Title: Bacillus subtilis ywrO – General stress protein 14

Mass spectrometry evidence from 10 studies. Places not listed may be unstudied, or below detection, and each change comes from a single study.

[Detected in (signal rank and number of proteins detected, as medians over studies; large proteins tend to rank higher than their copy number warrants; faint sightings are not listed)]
  spores and germinating cells | #310 of 1500 (1 study)
  pellicle biofilm | #410 of 2500 (1 study)
  spores | #320 of 1300 (1 study)
  cultured cells | #620 of 1600 (7 studies, 290 to 990)

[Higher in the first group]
  3% ethanol (60 min) vs untreated — Bacillus subtilis PY79 wild-type cells — 2.9× (n=3)
  3% ethanol (60 min) vs untreated, in rsbRA/rsbS stop-codon strain — Bacillus subtilis PY79 cells with stop codons in rsbRA and rsbS and deletion of other stressosome components — 1.5× (n=3)
  stressosome component deletion vs wild type, untreated — Bacillus subtilis PY79 cells with clean deletion of rsbRA-rsbS and all other stressosome components vs Bacillus subtilis PY79 wild-type cells — 1.7× (n=3)
  20 h vs 8 h of biofilm growth — pellicle biofilm of Bacillus subtilis NCIB 3610 — 1.9× (n=3)
  32 h vs 8 h of biofilm growth — pellicle biofilm of Bacillus subtilis NCIB 3610 — 2.1× (n=3)